# Akkermansia muciniphila pyrD – Dihydroorotate dehydrogenase (quinone) [B2UNA2]

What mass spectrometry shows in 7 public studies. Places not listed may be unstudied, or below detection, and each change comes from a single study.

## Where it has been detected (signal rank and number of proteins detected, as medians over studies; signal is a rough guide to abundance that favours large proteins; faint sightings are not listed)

  cultured cells [no. 490 of 1400 (6 studies, 250 to 550)]

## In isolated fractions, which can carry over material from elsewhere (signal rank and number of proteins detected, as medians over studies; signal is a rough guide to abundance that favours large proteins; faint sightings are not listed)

  cultured cells, extracellular vesicles [no. 440 of 1500 (1 study)]

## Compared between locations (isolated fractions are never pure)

  extracellular vesicles vs EV-free supernatant [secreted fractions of Akkermansia muciniphila culture medium]: 6-fold higher (n=3)